# Drosophila melanogaster wol (Dolichyl-phosphate beta-glucosyltransferase) [Q9VLQ1]

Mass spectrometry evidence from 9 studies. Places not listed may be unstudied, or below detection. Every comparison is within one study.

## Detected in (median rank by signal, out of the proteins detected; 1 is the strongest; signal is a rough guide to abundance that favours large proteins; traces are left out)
prepupa | #1200 of 6900 (1 study)
midgut | #960 of 2400 (1 study)
S2R+ cells | #1400 of 4200 (1 study)
head | #2400 of 5100 (2 studies, 2300 to 2500)
larva | #2500 of 5100 (2 studies, 1500 to 3400)
testis | #3300 of 5700 (1 study)

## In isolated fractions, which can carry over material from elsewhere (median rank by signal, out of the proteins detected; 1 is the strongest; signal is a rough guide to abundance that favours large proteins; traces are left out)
S2 cells, lipid droplets | #500 of 4100 (1 study)
L2-4 cells, membranes | #870 of 3900 (1 study)